== Danio rerio CR847973.1, Myomesin 2a ==

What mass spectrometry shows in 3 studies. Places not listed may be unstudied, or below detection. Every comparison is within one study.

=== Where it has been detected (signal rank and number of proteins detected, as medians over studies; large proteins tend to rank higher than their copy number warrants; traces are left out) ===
  larva  no. 28 of 1300 (1 study)
  larval trunk  no. 200 of 6800 (1 study)
  heart ventricle  no. 240 of 440 (1 study)

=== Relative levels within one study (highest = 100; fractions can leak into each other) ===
  fractions of heart ventricle: decellularized extracellular matrix 100, half-decellularized extracellular matrix 93, whole 46

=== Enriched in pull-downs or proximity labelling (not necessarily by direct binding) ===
  fully decellularized vs native whole ventricles [ventricles of adult zebrafish hearts]: 2× (n=3)
  half-decellularized vs native whole ventricles [ventricles of adult zebrafish hearts]: 2× (n=3)